## Alpha-methylacyl-CoA racemase (AMACR), Homo sapiens [Q9UHK6]

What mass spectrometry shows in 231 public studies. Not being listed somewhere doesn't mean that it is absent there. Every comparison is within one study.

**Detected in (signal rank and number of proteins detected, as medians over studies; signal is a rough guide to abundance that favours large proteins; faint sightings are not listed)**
kidney tubulointerstitium [no. 500 of 6800 (1 study)]
gastric tumor tissue [no. 310 of 1500 (1 study)]
patient-derived tumoroids [no. 660 of 6600 (1 study)]
kidney tubules [no. 620 of 5000 (1 study)]
primary hepatocytes [no. 650 of 4900 (3 studies, 610 to 1200)]
SW1710 cells [no. 500 of 2500 (1 study)]
urinary bladder [no. 430 of 1600 (1 study)]
kidney [no. 600 of 3000 (9 studies, middle half 550 to 780)]
SW1463 cells [no. 1100 of 8600 (1 study)]
kidney cortex [no. 790 of 4600 (2 studies, 420 to 1200)]
germinal vesicle oocytes [no. 960 of 6000 (1 study)]
lentoid bodies [no. 1200 of 8700 (1 study)]
2-cell embryo [no. 1100 of 6100 (1 study)]
liver metastasis [no. 1200 of 7000 (1 study)]
prostate tumor xenograft [no. 580 of 1500 (1 study)]
liver [no. 1100 of 4700 (21 studies, middle half 820 to 1200)]
hepatocytes [no. 980 of 3500 (7 studies, 680 to 1200)]
renal proximal tubular epithelial cells [no. 1500 of 7500 (1 study)]
oocytes [no. 820 of 1900 (1 study)]
hepatocyte-like cells [no. 1100 of 3300 (1 study)]
renal proximal tubular epithelial cells (Homo sapiens with BK polyomavirus) [no. 1600 of 7500 (1 study)]
proximal tubular epithelial cells [no. 1700 of 6400 (1 study)]
hepatocyte spheroids [no. 1200 of 3200 (3 studies)]
HUVEC-CS cells [no. 1800 of 5900 (1 study)]
choroid plexus organoids [no. 1800 of 6300 (1 study)]
LNCaP cells [no. 1900 of 6100 (6 studies, 1400 to 2300)]
tubulointerstitium [no. 890 of 1300 (1 study)]
hepatic progenitor cells [no. 1400 of 3400 (1 study)]
kidney organoids [no. 1600 of 3800 (2 studies, 860 to 2300)]
VCaP cells [no. 2100 of 6300 (2 studies, 1300 to 2900)]
Caco-2 cells [no. 1900 of 4900 (6 studies, 800 to 3000)]
prostate cancer organoids [no. 2300 of 7100 (1 study)]
COR-L24 cells [no. 2600 of 8500 (1 study)]
pancreatic islets [no. 2400 of 6900 (1 study)]
LS174T cells [no. 2300 of 6000 (1 study)]
colon mucosa [no. 2100 of 4900 (1 study)]
colon organoids [no. 2200 of 5400 (2 studies, 2000 to 2400)]
iPSC-derived macrophages [no. 2600 of 7200 (2 studies, 1700 to 3500)]
colorectal tumor [no. 2400 of 6100 (3 studies, 1600 to 3700)]
stem cell-derived islets [no. 2100 of 4700 (1 study)]
colorectal adenoma [no. 2300 of 5200 (2 studies, 2100 to 2500)]
colorectal cancer organoids [no. 2600 of 6300 (2 studies, 1800 to 3300)]
DLD-1 cells [no. 2400 of 5600 (4 studies, 1300 to 5900)]
pancreatic β-like cell spheroids [no. 1600 of 2400 (1 study)]
induced hepatocytes [no. 2600 of 5900 (1 study)]
LNCaP AI cells [no. 2800 of 6700 (1 study)]
TT cells [no. 3100 of 8100 (1 study)]
liver spheroids [no. 2700 of 5900 (1 study)]
brain [no. 2800 of 6300 (1 study)]
transplanted colon organoids [no. 2500 of 4700 (1 study)]
pancreas [no. 2900 of 6300 (2 studies, 2300 to 3500)]
Huh7 cells (Homo sapiens with MERS coronavirus) [no. 3100 of 6900 (1 study)]
SW620 cells [no. 3000 of 6700 (2 studies, 2600 to 3500)]
HPAC cells [no. 2900 of 6100 (1 study)]
VL-17A cells [no. 3000 of 6100 (1 study)]
MD55A3 cells [no. 3400 of 7700 (1 study)]
pancreatic duct-like organoids [no. 2400 of 3900 (1 study)]
colon goblet cells [no. 3200 of 6800 (1 study)]
NCI-H292 cells [no. 3000 of 6000 (1 study)]
Huh7 cells [no. 3500 of 7900 (6 studies, 1700 to 4800)]
sperm [no. 2800 of 5000 (1 study)]
Caco-2 cells (Homo sapiens with Severe acute respiratory syndrome coronavirus 2) [no. 2800 of 4900 (3 studies, 2000 to 3000)]
Purkinje cells [no. 2400 of 3400 (1 study)]
adrenal gland [no. 3400 of 6900 (2 studies, 3200 to 3600)]
bile duct [no. 2800 of 4600 (1 study)]
synovial fibroblasts [no. 3200 of 6000 (1 study)]
metastatic pancreatic ductal adenocarcinoma tumor [no. 3500 of 7000 (1 study)]
A375 cells [no. 3700 of 7400 (6 studies, 1800 to 5500)]
KYSE-270 cells [no. 3900 of 8300 (1 study)]
NCI-H660 cells [no. 4300 of 9500 (1 study)]
MIA PaCa-2 cells [no. 4100 of 8600 (1 study)]
breast tumor [no. 3300 of 5700 (2 studies, 2800 to 3900)]
prostate cancer cells [no. 4400 of 9600 (1 study)]
Calu-3 cells [no. 3900 of 7400 (1 study)]
Calu-3 cells (Homo sapiens with Severe acute respiratory syndrome coronavirus 2) [no. 3900 of 7400 (1 study)]
HepG2 cells [no. 4000 of 7700 (13 studies, middle half 3300 to 4400)]
LS1034 cells [no. 4100 of 7900 (1 study)]
AML cells [no. 3800 of 6600 (1 study)]
microglia [no. 4000 of 7200 (1 study)]
skin organoid epidermis [no. 4000 of 7100 (1 study)]
THP-1 macrophages [no. 3600 of 5600 (1 study)]
PC-3 cells [no. 4200 of 7600 (3 studies, 2900 to 5400)]
22Rv1 cells [no. 4100 of 7300 (1 study)]
gastric cancer cell lines [no. 4200 of 7500 (1 study)]
retinal pigment epithelium [no. 4100 of 7100 (1 study)]
BT-20 cells [no. 4300 of 8100 (1 study)]
iPSC-derived astrocytes [no. 4000 of 6800 (2 studies, 3200 to 4800)]
cardiac organoids [no. 3900 of 6600 (1 study)]
blastocyst [no. 3700 of 5800 (1 study)]
BT-474 cells [no. 4400 of 8000 (2 studies, 3000 to 5800)]
KM12C cells [no. 4100 of 6800 (1 study)]
bone marrow mesenchymal stromal cells [no. 3800 of 5800 (1 study)]
H441 cells [no. 4400 of 7700 (2 studies, 4200 to 4600)]
CD4+ T cells [no. 4400 of 7700 (1 study)]
induced pluripotent stem cells [no. 4600 of 8000 (3 studies, 4600 to 4800)]
1321N1 cells [no. 5300 of 11000 (1 study)]
MFM223 and MDA-MB-231 cells [no. 4300 of 6900 (1 study)]
Huh7 cells (Homo sapiens with SARS coronavirus) [no. 4200 of 6500 (1 study)]
cervical squamous cell carcinoma cells [no. 4100 of 6300 (1 study)]
HAP1 cells [no. 4600 of 7900 (2 studies, 4300 to 5000)]
organotypic epidermis [no. 4300 of 6700 (1 study)]
MCF7 cells [no. 4900 of 8900 (1 study)]
A549 cells [no. 4700 of 7900 (3 studies, 4400 to 5600)]
fibroblasts [no. 4400 of 6800 (1 study)]
NCI-H929 cells [no. 4900 of 8500 (1 study)]
hepatic stellate cells [no. 4300 of 6400 (1 study)]
intestinal organoid monolayers (Homo sapiens with microbial community) [no. 4300 of 6300 (1 study)]
iPSC-derived neurons [no. 4700 of 7500 (2 studies, 4100 to 5200)]
fibroblasts (Homo sapiens with Human betaherpesvirus 5) [no. 4500 of 6900 (1 study)]
AsPC-1 cells [no. 4400 of 6700 (1 study)]
Huh7 cells (Homo sapiens with Severe acute respiratory syndrome coronavirus 2) [no. 4700 of 7600 (1 study)]
GP2d cells [no. 4300 of 6200 (1 study)]
MDA-MB-231 cells [no. 5300 of 9400 (1 study)]
jejunal mucosa [no. 4400 of 6400 (1 study)]
prefrontal cortex [no. 5200 of 8500 (1 study)]
melanoma [no. 4800 of 7400 (2 studies, 4700 to 4900)]
iPSC-derived cardiomyocytes [no. 5900 of 11000 (1 study)]
iPSC-derived dopaminergic neurons [no. 5200 of 8800 (1 study)]
OV231 cells [no. 4900 of 7200 (1 study)]
LS180 cells [no. 6100 of 11000 (1 study)]
iPSC-derived retinal pigment epithelium [no. 5100 of 7600 (1 study)]
SU.86.86 cells [no. 5200 of 7900 (1 study)]
HCT116 cells [no. 5700 of 9000 (3 studies, 5100 to 6400)]
Flp-In T-REx 293 cells [no. 5500 of 8300 (1 study)]
HaCaT cells [no. 5800 of 9000 (2 studies, 5000 to 6500)]
HEK293 cells [no. 6500 of 11000 (1 study)]
U2OS cells [no. 5800 of 8700 (1 study)]
SK-MEL-28 cells [no. 6500 of 11000 (1 study)]
lung [no. 6200 of 9800 (2 studies, 5700 to 6800)]
kidney tubular epithelial cells [no. 6200 of 9200 (1 study)]

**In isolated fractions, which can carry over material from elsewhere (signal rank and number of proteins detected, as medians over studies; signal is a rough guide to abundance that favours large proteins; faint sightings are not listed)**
liver, mitochondria [no. 82 of 520 (1 study)]
cerebral cortex, sarkosyl-insoluble fraction [no. 270 of 1800 (1 study)]
liver, low-speed pellet [no. 790 of 3600 (1 study)]
angular gyrus, sarkosyl-insoluble fraction [no. 1400 of 7500 (1 study)]

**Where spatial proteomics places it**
peroxisome [liver, iNeurons]
nucleus (UniProt gives peroxisome and mitochondrion) [NCI-H1568 cells]
mitochondrial membrane [HCC827 cells]

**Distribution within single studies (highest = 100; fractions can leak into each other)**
biliary tract cancer cell lines 100, prostate cancer cell lines 77, large intestine cancer cell lines 57, kidney cancer cell lines 56, down to urinary tract cancer cells 22
HCC70 cells 100, HCC1937 cells 68, SK-BR-3 cells 67, HCC1569 cells 45, down to LCC2 cells 30
HCC1419 cells 100, BT-20 cells 24, MDA-MB-157 cells 22, MCF7 cells 15, down to SUM149PT cells 10
HCC1937 cells 100, MDA-MB-453 cells 96, HCC2157 cells 54, HCC1599 cells 52, down to SUM185PE cells 38
hepatocytes 100, Kupffer cells 4, hepatic stellate cells 2, liver sinusoidal endothelial cells 1
A375 cells 100, SK-MEL-3 cells 20, SK-MEL-1 cells 17, SH-4 cells 16, down to RPMI-7951 cells 4
CCRF-CEM cells 100, A3 cells 94, COG-LL-317 cells 85, CCRF-SB cells 83, down to COG-LL-332h cells 32
COR-L24 cells 100, TT cells 76, KYSE-270 cells 41, SU.86.86 cells 16
HPAC cells 100, AsPC-1 cells 39, MIA PaCa-2 cells 25, Panc 10.05 cells 21, down to PANC-1 cells 12
LNCaP cells 100, HepG2 cells 4, HEK293 cells 4, GAMG cells 3, down to RKO cells 1
gastric tumor tissue 100
NOMO-1 cells 100, MOLM-16 cells 28, K562 cells 27

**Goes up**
6 Gy irradiation (48 h) vs untreated, in PBRM1 knockout cells, in human 1BR3-hTERT immortalized fibroblasts: 1.7× (n=2)
gefitinib (48 h) vs untreated, both with control siRNA, in human A431 epidermoid carcinoma cells: 1.3× (n=3)
osteogenic induction for 14 days vs growth medium (day 0), mock control cells, in human ASC/TERT1 adipose-derived mesenchymal stem cells carrying an empty vector: 2.6× (n=3)
osteogenic induction for 14 days vs growth medium (day 0), control shRNA cells, in human ASC/TERT1 adipose-derived mesenchymal stem cells carrying a control shRNA vector: 2.8× (n=3)
colorectal cancer tumor vs adjacent normal tissue, in colon tissue from colorectal cancer patients: 1.7× (n=45)
STM METTL3 inhibitor vs DMSO, in cultured human cells: 1.3× (n=4)
gefitinib-resistant HCC827/GR vs parental HCC827, in human HCC827 lung adenocarcinoma cells: 14× (n=3)
replicative senescence vs proliferative, in human IMR90 lung fibroblasts: 1.7× (n=4)
induced hepatocytes vs iPSCs, both control, in induced hepatocytes differentiated from human iPSCs in culture vs human induced pluripotent stem cells: 5.5× (n=5)
ATG12 knockout vs wild type, in human H9 embryonic stem cell-derived induced neurons at day 20 of differentiation: 1.3× (n=4)
day 7 of neuronal induction vs undifferentiated iPSCs, in human iPSC-derived cells carrying doxycycline-inducible NGN2, cultured feeder-free: 1.5× (n=3)
day 14 of neuronal induction vs undifferentiated iPSCs, in human iPSC-derived cells carrying doxycycline-inducible NGN2, cultured feeder-free: 1.5× (n=3)
day 17 of differentiation vs day 0, in human induced pluripotent stem cells differentiated into keratinocytes in culture: 2.3× (n=5)
day 11 of differentiation vs day 0 iPSCs, in human Ff-I01 iPSCs differentiated into hepatocyte-like cells in 2D culture: 2.1× (n=3)
day 13 of differentiation vs day 0 iPSCs, in human Ff-I01 iPSCs differentiated into hepatocyte-like cells in 2D culture: 5.9× (n=3)
day 17 of differentiation vs day 0 iPSCs, in human Ff-I01 iPSCs differentiated into hepatocyte-like cells in 2D culture: 14× (n=2)
day 21 of differentiation vs day 0 iPSCs, in human Ff-I01 iPSCs differentiated into hepatocyte-like cells in 2D culture: 13× (n=3)
basal-out suspension culture vs Matrigel culture, both in differentiation medium for 6 days, in human jejunal enteroids derived from adult stem cells: 3.8× (n=4)
apical-out suspension culture vs Matrigel culture, both in differentiation medium for 6 days, in human jejunal enteroids derived from adult stem cells: 7.5× (n=4)
pitavastatin (24 h) vs DMSO, in BRAF-inhibitor resistant cells, in human K029A melanoma cells: 2× (n=3)
hepatocellular carcinoma vs intrahepatic cholangiocarcinoma on normal liver, in fresh-frozen tumour tissue from patients with liver or bile duct cancers: 4.1× (n=6)
apalutamide-resistant vs parental, in human LNCaP prostate cancer cells grown in 2D culture: 5.4× (n=3)
apalutamide-resistant vs parental, in human LNCaP prostate cancer cells grown as 3D organoids in matrix: 6.8× (n=4)
10 nM R1881 vs ethanol vehicle, in human LNCaP cells grown in charcoal-stripped serum medium: 2.3× (n=3)
tamoxifen-resistant (TAMR) cells with 4-hydroxytamoxifen vs parental cells in normal medium, in human MCF7 breast cancer cells: 2.7× (n=3)
palbociclib (7 days) vs DMSO, in serum-containing medium, in human MDA-MB-231 breast cancer cells: 1.6× (n=2)
palbociclib (7 days) vs DMSO, serum-free medium for the last 24 h, in human MDA-MB-231 breast cancer cells: 1.6× (n=3)
E14 (1 µM, 18 h) vs DMSO, in human MM.1S multiple myeloma cells: 1.6× (n=4)
RMC-7977 (168 h) vs DMSO, in human PANC-1 pancreatic cancer cells: 2.3× (n=3)
5 uM brequinar (24 h) vs DMSO, in human PaTu-8988T pancreatic cancer cells: 2.7× (n=3)
rosiglitazone vs DMSO (8 days), in in vitro differentiated human SGBS adipocytes: 1.5× (n=3)
10 µM TBBPA vs DMSO (8 days), in in vitro differentiated human SGBS adipocytes: 1.6× (n=4)
differentiation for 10 days vs undifferentiated, wild type, in human SH-SY5Y neuroblastoma cells: 1.8× (n=3)
chemotherapy vs DMSO, in human SW620 colorectal adenocarcinoma cells expressing HLA-A*03:01: 1.6× (n=3)
PMA-differentiated M0 macrophages vs undifferentiated THP-1 monocytes, in PMA-differentiated human THP-1 macrophages vs human THP-1 cells: 3× (n=3)
1 nM R1881 for 28 h vs DMSO, in human VCaP prostate cancer cells after 2 days in hormone-deprived medium: 1.8× (n=3)

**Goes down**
alpha variant SARS-CoV-2 (3 days) vs not infected, in human Calu-3 lung adenocarcinoma cells: 1.3× (n=3)
ancestral SARS-CoV-2 (7 days) vs UV-inactivated ancestral virus, in human Calu-3 lung adenocarcinoma cells: 1.5× (n=3)
ancestral SARS-CoV-2 (7 days) vs not infected, in human Calu-3 lung adenocarcinoma cells: 1.4× (n=3)
alpha variant SARS-CoV-2 (7 days) vs not infected, in human Calu-3 lung adenocarcinoma cells: 1.6× (n=3)
5 µM FRB44 vs untreated, in patient-derived GNS166 glioma stem cells cultured as adherent neural stem cell cultures: 3.1× (n=4)
CB039 (24 h) vs DMSO, in human HCT-116 colon cancer cells: 1.9× (n=4)
CB093 (24 h) vs DMSO, in human HCT-116 colon cancer cells: 1.5× (n=4)
hypoxia (1% O2, 1 week) vs normoxia (21% O2), in human HEK293 wild-type cells: 1.5× (n=3)
HNF4A DNA-binding domain deletion vs wild type, at day 9, in hepatic progenitor cells (day 9 of differentiation) derived from human embryonic stem cells: 4.5× (n=4)
HNF4A SUMO consensus motif mutant (K365R, D367A) vs wild type, at day 9, in hepatic progenitor cells (day 9 of differentiation) derived from human embryonic stem cells: 1.6× (n=4)
HNF4A DNA-binding domain deletion vs wild type, at day 16, in immature hepatocytes (day 16 of differentiation) derived from human embryonic stem cells: quantified only in Day 16 WT (n=4)
iPSC 201B7 vs parental dermal fibroblasts, in human induced pluripotent stem cells 201B7 vs human dermal fibroblasts HDF1388 in culture: 2.2× (n=3)
day 10 of neuronal differentiation vs undifferentiated iPSCs, in human KOLF2.1J iPSCs differentiated into neurons in culture: 1.5× (n=5)
chronic BRAF-inhibitor resistant vs parental, both DMSO-treated, in human K029A melanoma cells: 3.5× (n=3)
pitavastatin plus GGPP vs pitavastatin alone, in BRAF-inhibitor resistant cells, in human K029A melanoma cells: 1.9× (n=3)
day 34 vs day 22 of differentiation, in kidney organoids differentiated from human induced pluripotent stem cells: 4.2× (n=3)
hepatocellular carcinoma tumor vs matched adjacent non-tumor tissue, in liver tissue of hepatocellular carcinoma patients: 2.6× (n=8)
lymphocyte-rich hepatocellular carcinoma vs adjacent normal tissue, in formalin-fixed paraffin-embedded liver tissue from patients with hepatocellular carcinoma: 1.6× (n=13)
severe alcohol-related hepatitis vs healthy liver, in RIPA-soluble protein fraction of human liver tissue: 2.2× (n=11)
doxycycline-induced CDS2 knockout vs DMSO vehicle, in human OMM2.5 uveal melanoma cells expressing Cas9 with a doxycycline-inducible CDS2 sgRNA: 1.7× (n=3)
hypoxia vs normoxia, both at pH 7.4, in human SW1222 colorectal cancer cells: 1.6× (n=3)
TBXT-inhibiting DARPin D4 vs control DARPin E3_5, both with non-targeting sgRNA, in human UM-Chor1 chordoma cells expressing Cas9: 1.6× (n=3)
TBXT-inhibiting DARPin D4 vs control DARPin E3_5, both with IGFBP3 knockout, in human UM-Chor1 chordoma cells expressing Cas9: 1.7× (n=3)

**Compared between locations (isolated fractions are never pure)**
membrane/organelle fraction vs cytosol, resting cells, in Homo sapiens CD4+ T cells: 2.4× higher (n=3)
exomeres vs extracellular vesicle pellet, 2D culture, in conditioned medium of human DiFi colorectal cancer cells: quantified only in Exomere 2D (n=3)
supermeres vs extracellular vesicle pellet, 2D culture, in conditioned medium of human DiFi colorectal cancer cells: quantified only in Supermere 2D (n=3)
hepatic stellate cells vs hepatocytes, in Homo sapiens: 46× lower (n=3)
liver sinusoidal endothelial cells vs hepatocytes, in Homo sapiens: 370× lower (n=3)
islets vs exocrine tissue, non-pregnant, in Homo sapiens: 2.7× higher (n=6)

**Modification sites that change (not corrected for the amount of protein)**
S324 phosphorylation (Q9UHK6): 10% serum (10 min) vs untreated, in human DLD-1 cells: 1.8× higher (n=4)